# Gossypium hirsutum LOC107930935, 26S protease regulatory subunit 6A homolog

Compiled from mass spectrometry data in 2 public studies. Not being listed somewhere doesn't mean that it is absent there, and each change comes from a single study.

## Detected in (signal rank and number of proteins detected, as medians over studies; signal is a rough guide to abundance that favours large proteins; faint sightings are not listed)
- pollen, uninucleate microspore stage; rank 66 of 4400 (1 study)
- pollen, tetrad stage; rank 70 of 4400 (1 study)
- anther; rank 80 of 3100 (1 study)
- pollen, binucleate microspore stage; rank 180 of 4500 (1 study)
- mature pollen; rank 330 of 4400 (1 study)
- leaf; rank 360 of 3000 (1 study)
- pollen; rank 520 of 810 (1 study)